## Proximity labeling by TurboID fused to the CD48 versus CD59 GPI-attachment signal in human HEK293 triple-knockout cells

HEK293 cells lacking PIGS, HRD1 and CD55 stably expressed TurboID fused to the C-terminal GPI-attachment signal peptide of CD48 or of CD59. In cells without GPI transamidase these precursors keep their signal peptide in the ER membrane. Like the CD55 signal, the CD48 signal raises GPI biosynthesis, whereas the CD59 signal does not and is used as the comparison bait. Biotin-labeled proteins were enriched on StrepTactin and quantified by TMT.

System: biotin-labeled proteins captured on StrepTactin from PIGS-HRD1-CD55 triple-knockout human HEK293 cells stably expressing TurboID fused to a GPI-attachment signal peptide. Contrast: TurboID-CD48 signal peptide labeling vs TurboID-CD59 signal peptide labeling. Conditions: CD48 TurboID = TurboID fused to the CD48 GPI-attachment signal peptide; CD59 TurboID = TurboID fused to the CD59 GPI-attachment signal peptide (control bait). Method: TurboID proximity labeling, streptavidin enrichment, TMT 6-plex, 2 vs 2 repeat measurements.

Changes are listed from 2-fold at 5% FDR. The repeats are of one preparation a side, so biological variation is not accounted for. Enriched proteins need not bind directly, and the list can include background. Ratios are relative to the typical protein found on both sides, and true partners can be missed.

Of 622 proteins compared, 4 were enriched.

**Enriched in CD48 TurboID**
B4GALT7: 5.4×; TMEM97: 3.7×; ADAM9: 2.9×; APOBEC3C: 2.9×.

Beta-1,4-galactosyltransferase 7 is the most strongly favoured neighbour. The membrane proteins TMEM97 (sigma-2 receptor, an ER protein) and ADAM9 fit a bait that sits in the secretory pathway. These are proximity differences against another bait, so they say nothing about the proteins' overall amounts. The two replicates per bait are technical repeats, not independent cultures.